Retrotransposon hot spot (RHS) protein (TCDM_06700) in Trypanosoma cruzi

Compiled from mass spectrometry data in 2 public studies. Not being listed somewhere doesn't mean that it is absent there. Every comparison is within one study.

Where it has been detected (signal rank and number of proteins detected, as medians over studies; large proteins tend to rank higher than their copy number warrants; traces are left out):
cultured cells: #380 of 3400 (2 studies, 220 to 540)
cultured cells (Trypanosoma cruzi with Rattus norvegicus): #460 of 3100 (1 study)

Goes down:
metacyclic trypomastigotes vs epimastigotes — Trypanosoma cruzi Sylvio X10 metacyclic trypomastigotes purified from culture vs Trypanosoma cruzi Sylvio X10 epimastigotes from axenic culture — 2× (n=4)